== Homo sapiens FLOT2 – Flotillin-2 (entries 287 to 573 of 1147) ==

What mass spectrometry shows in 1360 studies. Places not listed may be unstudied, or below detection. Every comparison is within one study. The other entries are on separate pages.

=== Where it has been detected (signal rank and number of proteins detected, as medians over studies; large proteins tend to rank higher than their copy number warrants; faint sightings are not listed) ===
* muscle-tendon tissue  rank 890 of 3000 (1 study)
* HFFF-TERT fibroblasts  rank 1400 of 6900 (2 studies, 1000 to 1700)
* breast cell lines  rank 790 of 2300 (1 study)
* monocytes  rank 880 of 2900 (4 studies, 590 to 1100)
* MEG-01 cells  rank 1400 of 7300 (2 studies, 1100 to 1600)
* liver metastasis  rank 1400 of 7000 (1 study)
* podocytes  rank 880 of 2900 (1 study)
* K029A cells  rank 1300 of 6600 (1 study)
* A673 cells  rank 1300 of 5900 (2 studies, 820 to 1700)
* BEAS-2B cells  rank 1200 of 5100 (2 studies, 1100 to 1300)
* MAST109 cells  rank 1500 of 8700 (1 study)
* MM6 cells  rank 1300 of 5900 (1 study)
* cholangiocytes  rank 1400 of 7500 (1 study)
* cerebral organoids  rank 1300 of 5700 (8 studies, middle half 1200 to 1300)
* HMEC-1 cells  rank 950 of 3300 (1 study)
* trophectoderm stem cells  rank 910 of 3000 (1 study)
* kidney cortex  rank 1100 of 4600 (2 studies, 1100 to 1200)
* kidney tubular epithelial cells  rank 1600 of 9200 (1 study)
* metastatic pancreatic ductal adenocarcinoma tumor  rank 1400 of 7000 (1 study)
* dorsolateral prefrontal cortex  rank 890 of 2800 (1 study)
* lung airway cells  rank 640 of 1500 (1 study)
* ovarian tumor  rank 1400 of 7300 (3 studies, 1100 to 2300)
* HCA2 fibroblasts  rank 740 of 2000 (1 study)
* HEL cells  rank 1200 of 5500 (1 study)
* DAOY cells  rank 1300 of 5900 (2 studies, 350 to 2200)
* K562 cells  rank 1300 of 5900 (23 studies, middle half 880 to 1600)
* ML-2 cells  rank 1300 of 5800 (1 study)
* HCCLM3 cells  rank 1300 of 5800 (1 study)
* interventricular septum  rank 1200 of 5400 (1 study)
* SNU-423 cells  rank 1400 of 6600 (1 study)
* NB4 cells  rank 1200 of 4900 (2 studies, 740 to 1600)
* prostate cancer cells  rank 1400 of 7100 (3 studies, 410 to 2000)
* OV231 cells  rank 1400 of 7200 (1 study)
* colon  rank 1100 of 4400 (7 studies, 610 to 1900)
* nasal epithelium ALI culture (Homo sapiens with Severe acute respiratory syndrome coronavirus 2)  rank 1100 of 4300 (1 study)
* cultured adipocytes  rank 1300 of 6000 (1 study)
* esophagus  rank 990 of 3400 (5 studies, 630 to 2000)
* HPAC cells  rank 1300 of 6100 (1 study)
* lung  rank 960 of 3200 (10 studies, middle half 740 to 1400)
* A431 cells  rank 1500 of 7900 (3 studies, 1200 to 2300)
* AML blasts  rank 1300 of 5800 (2 studies, 1100 to 1500)
* embryonic stem cells  rank 1400 of 7100 (6 studies, 930 to 1600)
* bone marrow mesenchymal stromal cells  rank 1200 of 4800 (2 studies, 1100 to 1300)
* left ventricle  rank 1200 of 5000 (5 studies, 990 to 2100)
* LNCaP cells  rank 1300 of 6000 (7 studies, 1100 to 3100)
* SGBS preadipocytes  rank 870 of 2600 (1 study)
* lung tumor  rank 1200 of 4700 (5 studies, 1000 to 1300)
* HMy2.C1R cells  rank 1500 of 7700 (1 study)
* nasal epithelium ALI culture  rank 1100 of 4300 (1 study)
* colon organoids  rank 1500 of 7500 (1 study)
* high-grade glioma  rank 1000 of 3500 (2 studies, 970 to 1100)
* subcutaneous adipose tissue  rank 970 of 3100 (4 studies, 660 to 1700)
* peripheral blood leukocytes  rank 1100 of 4100 (1 study)
* SK-MEL-28 cells  rank 1800 of 11000 (1 study)
* OVSAHO cells  rank 1200 of 5000 (1 study)
* naive B cells  rank 1000 of 3300 (2 studies, 940 to 1100)
* NCI-H660 cells  rank 1700 of 9500 (1 study)
* T-REx-293 cells  rank 1500 of 7100 (2 studies, 1100 to 1800)
* skin dermal-epidermal junction  rank 540 of 920 (1 study)
* motor cortex  rank 980 of 3000 (1 study)
* OVCAR-3 cells  rank 1600 of 8700 (2 studies, 1100 to 2200)
* U937 cells  rank 1300 of 5400 (6 studies, 1100 to 2000)
* pancreatic stellate cells  rank 1200 of 4200 (1 study)
* occipital cortex  rank 1100 of 3800 (1 study)
* induced hepatocytes  rank 1400 of 5900 (1 study)
* U-87 MG cells  rank 1300 of 5200 (4 studies, 640 to 1700)
* KGN cells  rank 1200 of 4100 (3 studies, 790 to 1300)
* colorectal cancer organoids  rank 1400 of 6300 (2 studies, 1200 to 1600)
* leukocytes  rank 540 of 880 (1 study)
* sperm  rank 1300 of 5000 (5 studies, 1200 to 1800)
* differentiated neurons  rank 1000 of 3200 (1 study)
* CHLA-266 cells  rank 950 of 2700 (1 study)
* bile  rank 820 of 2000 (2 studies, 720 to 920)
* cardiac organoids  rank 1300 of 5200 (2 studies, 1200 to 1400)
* olfactory bulb  rank 1000 of 3000 (2 studies, 780 to 1200)
* iPSC-derived dopaminergic neurons  rank 1700 of 8800 (1 study)
* HEK293 cells  rank 1400 of 6000 (43 studies, middle half 1000 to 2100)
* pluripotent stem cell-derived neurons  rank 1200 of 4100 (1 study)
* exocrine pancreas  rank 1400 of 5800 (2 studies, 1100 to 1600)
* amniotic fluid cells  rank 960 of 2700 (1 study)
* right atrium  rank 1300 of 5200 (2 studies, 970 to 1700)
* iPSC-derived midbrain progenitor cells  rank 1500 of 6700 (1 study)
* gastric cancer cell lines  rank 1600 of 7500 (1 study)
* heart left ventricle  rank 1200 of 4300 (4 studies, 810 to 1400)
* induced regulatory T cells  rank 1100 of 3500 (1 study)
* trigeminal ganglion  rank 890 of 2300 (1 study)
* KCNR cells  rank 1700 of 8700 (1 study)
* foreskin fibroblasts  rank 1000 of 3000 (3 studies, 680 to 1700)
* A549 cells (Homo sapiens with Severe acute respiratory syndrome coronavirus 2)  rank 1200 of 4100 (4 studies, 680 to 2100)
* NT2-D1 cells  rank 1300 of 4800 (1 study)
* PEO1 cells  rank 1500 of 6300 (1 study)
* substantia nigra  rank 1300 of 5000 (2 studies, 1100 to 1600)
* endometrium  rank 1200 of 4000 (1 study)
* alveoli  rank 700 of 1400 (1 study)
* germinal vesicle oocytes  rank 1500 of 6000 (1 study)
* H4 cells  rank 1300 of 5100 (1 study)
* infrarenal aorta  rank 910 of 2300 (1 study)
* SK-N-SH cells (Homo sapiens with West Nile virus)  rank 1100 of 3200 (1 study)
* Huh7 cells (Homo sapiens with Severe acute respiratory syndrome coronavirus 2)  rank 1500 of 5900 (2 studies, 620 to 2300)
* mesenchymal stem cells  rank 1300 of 4800 (4 studies, 710 to 1600)
* MEL202 R625G-DEG cells  rank 1700 of 7900 (1 study)
* granulosa cells  rank 1200 of 4000 (4 studies, 930 to 1800)
* intestine  rank 970 of 2600 (1 study)
* dermal microvascular endothelial cells  rank 1600 of 6700 (2 studies, 670 to 2500)
* BJ-5ta cells  rank 1500 of 6400 (1 study)
* pancreatic duct-like organoids  rank 1400 of 5200 (2 studies, 760 to 2000)
* fibroblasts  rank 1500 of 5700 (6 studies, 830 to 2500)
* transplanted colon organoids  rank 1300 of 4700 (1 study)
* HepG2 cells  rank 1500 of 6000 (20 studies, middle half 1100 to 1800)
* 293T cells  rank 1400 of 5400 (2 studies, 880 to 1900)
* MIA PaCa-2 cells  rank 1400 of 5600 (10 studies, middle half 1100 to 1800)
* B cells  rank 1000 of 2900 (3 studies, 600 to 1800)
* SK-N-SH cells (Homo sapiens with Japanese encephalitis virus)  rank 1100 of 3200 (1 study)
* lung adenocarcinoma cells  rank 1600 of 7100 (2 studies, 1300 to 2000)
* appendix  rank 870 of 2000 (1 study)
* SW1990 cells  rank 1600 of 7000 (1 study)
* HFF-1 cells  rank 1300 of 4700 (4 studies, 1000 to 1800)
* telencephalic organoids  rank 1500 of 5900 (1 study)
* skeletal muscle myotubes  rank 1100 of 3400 (2 studies, 820 to 1500)
* bone marrow plasma cells  rank 1400 of 4900 (2 studies, 770 to 2000)
* meninges  rank 1000 of 2800 (2 studies)
* liver  rank 1400 of 4700 (19 studies, middle half 1200 to 1500)
* pancreas  rank 1400 of 5400 (4 studies, 680 to 2300)
* NCI-H838 cells  rank 1100 of 3100 (1 study)
* iPSC-derived podocytes  rank 1100 of 3400 (1 study)
* SNU-387 cells  rank 1600 of 6300 (2 studies, 1200 to 1900)
* fibroblastic foci  rank 1000 of 2700 (1 study)
* prostate  rank 990 of 2500 (3 studies, 670 to 1100)
* coronary artery endothelial cells  rank 1200 of 3900 (4 studies, 800 to 2800)
* EGI-1 cells  rank 1500 of 5800 (1 study)
* RPMI-8226 cells  rank 1600 of 6200 (2 studies, 1400 to 1700)
* luminal progenitor cells  rank 1500 of 5800 (1 study)
* BJ fibroblasts  rank 990 of 2500 (1 study)
* urinary bladder  rank 1300 of 4600 (1 study)
* D283 Med cells  rank 1900 of 9600 (1 study)
* UPMM2 cells  rank 1100 of 3000 (1 study)
* NUGC-4 cells  rank 960 of 2300 (1 study)
* soleus muscle  rank 1400 of 4700 (2 studies, 830 to 1900)
* MDA-MB-435 cells  rank 900 of 2000 (1 study)
* JHOC-5 cells  rank 1700 of 6900 (2 studies, 1200 to 2100)
* T24 cells  rank 1600 of 6400 (2 studies, 1300 to 1900)
* exocrine pancreas parenchyma  rank 990 of 2500 (1 study)
* MDA-MB-231 cells  rank 1300 of 4500 (33 studies, middle half 1100 to 1800)
* sonicate fluid  rank 1000 of 2700 (1 study)
* cultured cancer cells  rank 1800 of 8300 (1 study)
* SEM cells  rank 1800 of 8100 (1 study)
* fibroblasts (Homo sapiens with Murine respirovirus)  rank 1700 of 7300 (1 study)
* A549 cells (Homo sapiens with Influenza B virus)  rank 1500 of 5300 (1 study)
* HEK293A cells  rank 1300 of 4400 (1 study)
* urothelial cells (Homo sapiens with BK polyomavirus)  rank 1800 of 7500 (1 study)
* MRC-5 cells  rank 1400 of 4700 (2 studies, 690 to 2100)
* 1321N1 cells  rank 2100 of 11000 (1 study)
* RD cells  rank 1800 of 7700 (2 studies, 1700 to 1900)
* adipocytes  rank 1200 of 3700 (2 studies, 1100 to 1400)
* lung alveoli  rank 840 of 1700 (1 study)
* myoblasts (Homo sapiens with Zika virus)  rank 1200 of 3300 (1 study)
* Ewing sarcoma xenograft tumors (Homo sapiens with Mus musculus)  rank 1500 of 5600 (1 study)
* CD8+ T cells  rank 1100 of 2600 (3 studies, 980 to 1200)
* MDA-MB-468 cells  rank 1500 of 5600 (5 studies, 1000 to 1700)
* NT2 cells  rank 1600 of 6100 (2 studies, 1200 to 2000)
* pancreatic tumor  rank 1500 of 5100 (4 studies, 1000 to 1700)
* differentiated SH-SY5Y cells  rank 750 of 1300 (1 study)
* RS4;11 cells  rank 1600 of 5800 (1 study)
* cardiac fibroblasts  rank 1200 of 3200 (2 studies, 890 to 1400)
* monocyte-derived macrophages  rank 1500 of 5000 (8 studies, middle half 1200 to 1900)
* SNU-C5 cells (Homo sapiens with Escherichia coli)  rank 2000 of 9100 (1 study)
* amygdala  rank 860 of 1700 (1 study)
* teratoma  rank 1200 of 3400 (1 study)
* SIG-M5 cells  rank 1600 of 5800 (1 study)
* PL-21 cells  rank 1600 of 5700 (1 study)
* urothelial cells  rank 1800 of 7500 (1 study)
* HK-2 cells  rank 1400 of 4600 (2 studies, 1100 to 1800)
* induced neurons  rank 1600 of 5900 (5 studies, 1300 to 2000)
* glioblastoma cells  rank 1300 of 3600 (7 studies, 440 to 3800)
* olfactory mucosa  rank 1200 of 3300 (1 study)
* fibroblasts (Homo sapiens with human cytomegalovirus)  rank 1700 of 6600 (1 study)
* patient-derived glioblastoma cells  rank 1300 of 4100 (1 study)
* MCF-7 cells  rank 1500 of 5200 (26 studies, middle half 1200 to 2200)
* ACH-3P cells  rank 1100 of 2600 (1 study)
* H1944 cells  rank 1100 of 2700 (1 study)
* cultured breast cell line  rank 1800 of 6900 (1 study)
* hTERT RPE-1 cells  rank 1800 of 7100 (3 studies, 1300 to 2500)
* intermediate monocytes  rank 1400 of 4100 (1 study)
* ERα-CALUX cells  rank 1500 of 4700 (1 study)
* RKO cells  rank 1600 of 5600 (8 studies, middle half 1400 to 1800)
* dentate gyrus  rank 1500 of 4900 (1 study)
* NBL-S cells  rank 1300 of 3900 (1 study)
* JeKo-1 cells  rank 1600 of 5500 (1 study)
* SW1463 cells  rank 2000 of 8600 (1 study)
* dermal fibroblasts  rank 1600 of 5700 (9 studies, middle half 830 to 1700)
* skeletal muscle fibers  rank 1100 of 2400 (3 studies, 940 to 1300)
* heart  rank 1300 of 3500 (4 studies, 320 to 2100)
* kidney organoids  rank 1300 of 3800 (2 studies, 800 to 1900)
* Caki-2 cells  rank 1200 of 3300 (1 study)
* carotid atherosclerotic plaque  rank 1200 of 3000 (2 studies, 930 to 1400)
* CD3+ T cells  rank 1200 of 3100 (1 study)
* right ventricle myocardium  rank 1100 of 2600 (1 study)
* neural progenitor cells  rank 1800 of 6500 (4 studies, 930 to 1800)
* colorectal adenoma  rank 1600 of 5200 (2 studies, 1100 to 2100)
* iPSC-derived myoblasts  rank 1700 of 5700 (1 study)
* OVCAR-8 cells  rank 1800 of 6300 (2 studies, 760 to 2800)
* BT-549 cells  rank 1700 of 5900 (4 studies, 820 to 2900)
* CD34+ bone marrow cells  rank 1400 of 4100 (1 study)
* MCF10A cells  rank 1700 of 5600 (9 studies, middle half 1100 to 2100)
* monocyte-derived mature dendritic cells  rank 1400 of 3900 (1 study)
* MD55A3 cells  rank 1900 of 7700 (1 study)
* SW480 cells  rank 1800 of 6500 (9 studies, middle half 1600 to 2100)
* myoblasts  rank 1300 of 3400 (1 study)
* breast tumor  rank 1400 of 4100 (7 studies, 650 to 1800)
* white matter  rank 1000 of 2000 (6 studies, 530 to 1500)
* BT-20 cells  rank 1700 of 6000 (2 studies, 850 to 2600)
* SK-BR-3 cells  rank 1700 of 5700 (2 studies, 1300 to 2000)
* 451Lu cells  rank 1400 of 4000 (1 study)
* intestinal epithelial cell monolayers  rank 1700 of 5500 (1 study)
* SNU-C5 cells  rank 2000 of 8000 (1 study)
* skeletal muscle  rank 1100 of 2300 (12 studies, middle half 880 to 1300)
* low-grade serous ovarian cancer cells  rank 1300 of 3400 (1 study)
* THP-1 cells  rank 1600 of 5100 (15 studies, middle half 1400 to 2100)
* KURAMOCHI cells  rank 1600 of 5100 (1 study)
* HD-MB03 cells  rank 1500 of 4300 (2 studies)
* conventional CD4+ T cells  rank 1200 of 3000 (1 study)
* MM.1S cells  rank 1700 of 5600 (8 studies, middle half 1400 to 1900)
* HaCaT cells  rank 1400 of 3900 (7 studies, 620 to 2300)
* ileum  rank 1400 of 3500 (1 study)
* UPMM3 cells  rank 1300 of 3200 (1 study)
* HT-29 cells  rank 2000 of 7100 (6 studies, 1200 to 2200)
* ReN-derived astrocytes  rank 1100 of 2300 (1 study)
* bladder cancer cell lines  rank 1600 of 4900 (1 study)
* HEK293T cells  rank 1700 of 5600 (39 studies, middle half 1300 to 2800)
* OCI-Ly1 cells  rank 2100 of 7900 (1 study)
* NCI-H292 cells  rank 1100 of 2000 (1 study)
* AMO-1 cells  rank 1700 of 5300 (1 study)
* meibomian gland carcinoma cells  rank 1400 of 3800 (1 study)
* dermal lymphatic endothelial cells  rank 1600 of 4600 (1 study)
* QBI-293 cells  rank 2000 of 7000 (1 study)
* MKN45 cells  rank 1200 of 2400 (1 study)
* ventricular zone  rank 1200 of 2600 (1 study)
* hepatic progenitor cells  rank 1400 of 3400 (1 study)
* aortic smooth muscle cells  rank 1700 of 5300 (1 study)
* MOLM-13 cells  rank 1600 of 4800 (4 studies, 1400 to 2200)
* SK-N-BE(2) cells (Homo sapiens with Human alphaherpesvirus 3)  rank 1800 of 5600 (1 study)
* trophoblast stem cells  rank 1700 of 5200 (2 studies, 800 to 2600)
* hESC-derived organoids  rank 2000 of 7200 (1 study)
* LS174T cells  rank 1600 of 4700 (2 studies, 1200 to 2100)
* uterine fluid  rank 1200 of 2400 (1 study)
* tonsil  rank 1400 of 3600 (2 studies, 1400 to 1500)
* NALM-6 cells  rank 2200 of 8100 (1 study)
* skin  rank 1500 of 3700 (7 studies, 1100 to 2000)
* ECRF24 cells  rank 1400 of 3300 (1 study)
* RC-K8 cells  rank 2100 of 7800 (1 study)
* KG-1 cells  rank 1900 of 6000 (1 study)
* KM12L4a cells  rank 1800 of 5600 (1 study)
* SW480 and SW620 cells  rank 1500 of 3700 (1 study)
* OKF6/TERT1 cells  rank 1600 of 4100 (1 study)
* enteroids  rank 1900 of 6300 (1 study)
* pleura  rank 1800 of 5500 (1 study)
* Purkinje cells  rank 1400 of 3400 (1 study)
* activated CD4+ T cells  rank 1400 of 3400 (1 study)
* HFF-1 cells (Homo sapiens with Monkeypox virus)  rank 1300 of 3000 (1 study)
* SW620 cells  rank 1700 of 5000 (6 studies, 970 to 2100)
* myotubes  rank 1500 of 3700 (2 studies, 120 to 2900)
* hepatocytes  rank 1500 of 3500 (7 studies, 780 to 1900)
* iPSC-derived cortical neurons  rank 1800 of 5500 (2 studies, 1800 to 1900)
* HCT-15 cells  rank 1900 of 5900 (2 studies, 1100 to 2700)
* CaOV3 cells  rank 1800 of 5000 (1 study)
* LS1034 cells  rank 2200 of 7900 (1 study)
* H9 embryonic stem cells  rank 1700 of 4600 (1 study)
* HepaRG cells  rank 1200 of 2200 (1 study)
* iPSC-derived endothelial cells  rank 2000 of 6700 (1 study)
* placenta  rank 1200 of 2500 (1 study)
* Ramos cells  rank 1700 of 4500 (5 studies, 1200 to 2300)
* RMG-1 cells  rank 1300 of 2500 (1 study)
* CD8+ T cell clones  rank 1300 of 2800 (1 study)
* pancreatic stroma  rank 1100 of 2000 (1 study)
* colorectal tumor  rank 1800 of 5100 (4 studies, 1600 to 2100)
* SK-N-BE(2) cells  rank 2000 of 6600 (2 studies, 1400 to 2700)
* BE(2)-C cells  rank 1900 of 5400 (2 studies, 1500 to 2200)
* RPTEC/TERT1 cells  rank 1500 of 3300 (2 studies, 1200 to 1700)
* neural stem cell spheroids  rank 1300 of 2600 (1 study)
* DLD-1 cells  rank 1700 of 4200 (8 studies, middle half 1500 to 1900)
* aortic valve  rank 1600 of 3800 (1 study)
* dental pulp stem cells  rank 1700 of 4400 (1 study)
* T-ALL cells  rank 2200 of 7500 (1 study)
* Caco-2 cells  rank 1900 of 5200 (5 studies, 1100 to 2100)
* brainstem organoids  rank 1400 of 3000 (1 study)
* AML cells  rank 2000 of 5800 (4 studies, 1100 to 3100)
* paraganglioma  rank 1500 of 3500 (1 study)